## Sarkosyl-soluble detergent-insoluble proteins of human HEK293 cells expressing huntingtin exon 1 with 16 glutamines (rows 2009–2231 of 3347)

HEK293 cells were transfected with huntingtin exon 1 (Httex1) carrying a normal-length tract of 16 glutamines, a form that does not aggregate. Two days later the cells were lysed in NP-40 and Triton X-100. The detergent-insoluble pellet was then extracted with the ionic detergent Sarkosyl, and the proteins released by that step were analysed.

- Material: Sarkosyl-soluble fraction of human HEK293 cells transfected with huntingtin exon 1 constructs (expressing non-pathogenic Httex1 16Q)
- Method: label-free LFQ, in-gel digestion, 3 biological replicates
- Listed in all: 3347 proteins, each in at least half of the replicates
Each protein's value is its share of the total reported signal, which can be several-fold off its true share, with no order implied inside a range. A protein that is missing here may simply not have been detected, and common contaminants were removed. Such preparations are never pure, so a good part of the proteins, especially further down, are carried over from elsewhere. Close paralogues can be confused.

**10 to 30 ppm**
gene,usual_location
ABRAXAS1,nucleus
ACAD11,peroxisome and mitochondrion
ACAT1,mitochondrion
AKAP9,Golgi and cytoplasm
ANAPC2,
ANXA11,cytoplasm and melanosome
APRT,cytoplasm
ARID1B,nucleus
ARID3A,nucleus and cytoplasm
ARPC5,cytoplasm and cytoskeleton
ASCC1,nucleus
ATF7,nucleus and nucleoplasm
ATP1A1,cell membrane and basolateral cell membrane
ATP5PD,mitochondrion
ATP6AP1,endoplasmic reticulum and cytoplasmic vesicle
BABAM2,cytoplasm and nucleus
BAIAP2,cytoplasm and membrane
BARD1,nucleus
BCCIP,nucleus and cytoplasm
BCL7C,
BLMH,cytoplasm and cytoplasmic granule
BRCA1,nucleus and chromosome
BRMS1L,nucleus
BRPF3,nucleus
BZW2,cytoplasm
C1orf122,
C1orf21,
CACNA2D1,membrane and cell membrane
CACTIN,nucleus and cytoplasm
CARD19,nucleus and endoplasmic reticulum
CBLL1,nucleus and nucleoplasm
CBR1,cytoplasm
CCDC71,
CCNQ,
CD55,cell membrane and secreted
CDCA7L,cytoplasm and nucleus
CDK5RAP2,cytoplasm and cytoskeleton
CDV3,cytoplasm
CENPI,nucleus and chromosome
CENPP,nucleus and chromosome
CEP250,cytoplasm and perinuclear region
CHD1L,nucleus and chromosome
CHD2,nucleus
CLASP2,cytoplasm and cytoskeleton
CLIC1,nucleus and cytoplasm
CLINT1,cytoplasm and perinuclear region
CLUH,cytoplasm and cytoplasmic granule
CNOT8,cytoplasm and nucleus
COA7,mitochondrion
COPS7A,cytoplasm and nucleus
COX4I1,mitochondrion
CRIPT,cytoplasm and synapse
CUL1,
DCTN2,cytoplasm and cytoskeleton
DCUN1D5,nucleus and cytoplasm
DDX28,nucleus and mitochondrion
DECR2,peroxisome
DLD,mitochondrion and nucleus
DNAJC17,cytoplasm and nucleus
DTD1,nucleus and cytoplasm
EFR3A,cell membrane and cytoplasm
EMC1,endoplasmic reticulum
EMC7,endoplasmic reticulum
ERI3,
ETFA,mitochondrion
FAF2,cytoplasm and lipid droplet
FAM76A,
FAM76B,nucleus
FOXK1,nucleus and cytoplasm
FYN,cytoplasm and nucleus
GANAB,endoplasmic reticulum and Golgi
GEMIN6,nucleus and nucleoplasm
GINS2,nucleus and chromosome
GINS4,nucleus and chromosome
GJA1,cell membrane and cell junction
GNAZ,membrane
GOLGA2,Golgi and endoplasmic reticulum
GTPBP6,
HASPIN,nucleus and chromosome
HDGF,nucleus and cytoplasm
HELZ,nucleus
HIC2,nucleus
HIGD1A,mitochondrion
HMG20B,nucleus and chromosome
HOXD11,nucleus
HSD17B12,endoplasmic reticulum
Httex1_72Q_GFP,
HYCC1,cytoplasm and cytosol
ILKAP,cytoplasm
INO80C,nucleus
INTS9,nucleus and cytoplasm
IREB2,cytoplasm
JUN,nucleus
KDELR2,endoplasmic reticulum and Golgi
KDM1B,nucleus and chromosome
KDM5A,nucleus and nucleolus
KDM6A,nucleus
KIF2C,cytoplasm and cytoskeleton
L3MBTL2,nucleus
L3MBTL3,nucleus
LIN9,nucleus and nucleoplasm
MACF1,
MAP4K4,cytoplasm
MCRIP1,nucleus and cytoplasm
MCRS1,nucleus and nucleolus
MDH1,cytoplasm and cytosol
MED6,nucleus
MED8,nucleus
METTL14,nucleus
METTL3,nucleus and cytoplasm
MIB1,cytoplasm and cytoskeleton
MICU1,mitochondrion
MIDEAS,nucleus
MIS18A,nucleus and chromosome
MLEC,endoplasmic reticulum
MRPL10,mitochondrion
MRPL15,mitochondrion
MRPL22,mitochondrion
MRPL48,mitochondrion
MRPS17,mitochondrion
MRPS9,mitochondrion
MSN,cell membrane and cytoplasm
MTERF1,mitochondrion
NCOA6,nucleus
NDUFA8,mitochondrion
NFIC,nucleus
NIPSNAP2,mitochondrion
NKAP,nucleus
NUDC,cytoplasm and cytoskeleton
ORC2,nucleus
PAG1,cell membrane
PAWR,cytoplasm and nucleus
PAXIP1,nucleus and chromosome
PBDC1,
PBX2,nucleus
PCLAF,nucleus and cytoplasm
PDCD2L,
PDCD7,nucleus
PEF1,cytoplasm and endoplasmic reticulum
PEX14,peroxisome
PFN2,cytoplasm and cytoskeleton
PHC1,nucleus
PIBF1,cytoplasm and cytoskeleton
PIK3R1,
PIP4K2C,endoplasmic reticulum and cytoplasm
PKNOX1,nucleus
PNKD,cell membrane and mitochondrion
PNMA8A,
POLE,nucleus
POLE2,nucleus
POLE4,nucleus
PPP1R9A,cytoplasm and cytoskeleton
PPP2R1B,
PPP2R5E,cytoplasm
PPP3CA/PPP3CB,cytoplasm and cell membrane
PRDX5,mitochondrion and cytoplasm
PRIM1,
PRNP,cell membrane and Golgi
PRRC2B,
PSMA2,cytoplasm and nucleus
PSMB1,cytoplasm and nucleus
PSMC4,cytoplasm and nucleus
PSMD12,
PSMD6,
PSMD7,
PTDSS1,endoplasmic reticulum
PTRH2,mitochondrion
PYCR1,mitochondrion
RAB11A/RAB11B,cell membrane and endosome membrane
RABL3,
RAMACL/RAMAC,nucleus
RBM38/RBM24,cytoplasm and cytosol
RFX5,nucleus
RHOA/RHOC,cell membrane and cytoplasm
RMDN3,mitochondrion and cytoplasm
RSBN1L,nucleus
RTF2,chromosome
S100A14,cytoplasm
SALL1,nucleus
SARS1,cytoplasm and nucleus
SART3,nucleus and nucleoplasm
SCAF8,nucleus
SCFD1,cytoplasm and endoplasmic reticulum
SCO2,mitochondrion
SENP2,nucleus and nuclear pore complex
SERPINH1,endoplasmic reticulum
SH3BGRL3,cytoplasm and cytosol
SLC25A13,mitochondrion
SOAT1,endoplasmic reticulum
SPCS2,endoplasmic reticulum
SPINDOC,nucleus and chromosome
SRP19,cytoplasm and nucleus
SRPRA,endoplasmic reticulum
STT3A,endoplasmic reticulum
SUPV3L1,nucleus and mitochondrion
SUV39H1,nucleus and nucleoplasm
TADA2A,nucleus and chromosome
TAF12,nucleus
TAF7,nucleus
TAOK1,cytoplasm
TEAD1,nucleus
TENT4B,nucleus and nucleolus
TFB2M,mitochondrion
TMED10,endoplasmic reticulum and Golgi
TMEM33,endoplasmic reticulum and melanosome
TNKS1BP1,nucleus and cytoplasm
TOP3B,
TOR1AIP1,nucleus
TRIM24,nucleus and cytoplasm
TSPYL1,nucleus and nucleolus
TXNDC5,endoplasmic reticulum
UBE2M,
UBE2N/UBE2NL,nucleus and cytoplasm
UPF2,cytoplasm and perinuclear region
USP9X,cytoplasm and cytosol
VBP1,cytoplasm and nucleus
VRK2,cytoplasm and endoplasmic reticulum
WDR48,nucleus and cytoplasm
ZFP62,nucleus
ZGPAT,nucleus
ZNF580,nucleus
ZNF581,nucleus
ZNF622,cytoplasm and nucleus